== Metabolites matched by spectral library in Pseudomonas chlororaphis PCL1606 colonies on LB agar ==

Wild-type Pseudomonas chlororaphis PCL1606, a plant-associated biocontrol strain, was grown alone as colonies on LB agar and sampled between 24 and 96 hours. It is the single-species reference for interaction experiments with Bacillus subtilis. Compounds were named by matching fragmentation spectra to public libraries.

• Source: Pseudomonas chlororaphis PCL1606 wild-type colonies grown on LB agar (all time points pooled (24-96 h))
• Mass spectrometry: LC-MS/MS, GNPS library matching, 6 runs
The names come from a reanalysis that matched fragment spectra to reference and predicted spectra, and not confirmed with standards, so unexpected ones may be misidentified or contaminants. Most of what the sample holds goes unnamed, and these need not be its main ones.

metabolite	runs_found_in
2-n-Hexyl-5-n-propylresorcinol	5/6
C10:0 N-Acyl tyrosine	5/6
C10:0 N-Acyl arginine	3/6
Dihydroaeruginoic acid	3/6
Lumichrome	2/6
Tyr-C8:0	2/6

2-Hexyl-5-propylresorcinol is the antifungal alkylresorcinol that this strain is known for. Dihydroaeruginoic acid is an intermediate of the salicylate- and cysteine-derived siderophore pathway found in several pseudomonads. Short fatty-acyl amino acids such as C10-acyl tyrosine and C8-acyl tyrosine also match.